# COLlagen (col-140) in Caenorhabditis elegans [Q19813]

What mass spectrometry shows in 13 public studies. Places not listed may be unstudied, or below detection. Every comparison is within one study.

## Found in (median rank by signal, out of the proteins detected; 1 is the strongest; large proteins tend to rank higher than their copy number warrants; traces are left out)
* whole body — no. 960 of 5100 (3 studies, 780 to 2200)
* young adult — no. 1000 of 3200 (2 studies, 720 to 1300)
* adult worm — no. 940 of 2100 (1 study)
* whole organism — no. 1700 of 4900 (2 studies, 1400 to 2000)
* whole animal — no. 2000 of 5000 (3 studies, 1700 to 2300)

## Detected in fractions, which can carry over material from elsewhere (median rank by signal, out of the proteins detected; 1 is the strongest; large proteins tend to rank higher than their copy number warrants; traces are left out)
* whole animal, polysomes — no. 420 of 2900 (1 study)

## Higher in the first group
* adult day 10 vs adult day 1, in single whole adult Caenorhabditis elegans worms: 2.9-fold (n=10)
* adult day 5 vs adult day 1, in single whole adult Caenorhabditis elegans worms: 2.5-fold (n=11)
* mobility class C vs mobility class A, in single whole aged Caenorhabditis elegans worms: 1.6-fold (n=10)
* day 6 vs day 0, wild type, in insoluble protein aggregates from Caenorhabditis elegans: 3.6-fold (n=3)
* day 5 vs day 1 of adulthood, wild type, in whole adult C. elegans worms: 2.7-fold (n=4)
* 200 µg/mL silica nanoparticles vs water mock control, in whole 4-day-old adult Caenorhabditis elegans EG1285 unc-47p::GFP GABAergic reporter worms: 5.1-fold (n=6)

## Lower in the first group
* daf-2(e1370) vs wild type, both at day 15 of adulthood, in whole adult C. elegans worms: 2.3-fold (n=4)
* tif-1A RNAi vs control RNAi at adult day 12, in whole adult Caenorhabditis elegans worms fed E. coli HT115: 1.8-fold (n=5)
* cisplatin (300 ug/ml, 6 h) vs untreated, in 1-day-old adult Caenorhabditis elegans wild-type worms: 1.9-fold (n=4)
* cisplatin (300 ug/ml, 6 h) vs untreated, in sek-1 mutants, in 1-day-old adult Caenorhabditis elegans sek-1 mutant worms: 2.8-fold (n=4)

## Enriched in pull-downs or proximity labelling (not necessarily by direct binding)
* UFD-3 TurboID pull-down vs no TurboID control, in streptavidin pull-downs from Caenorhabditis elegans worms: 35-fold (n=3)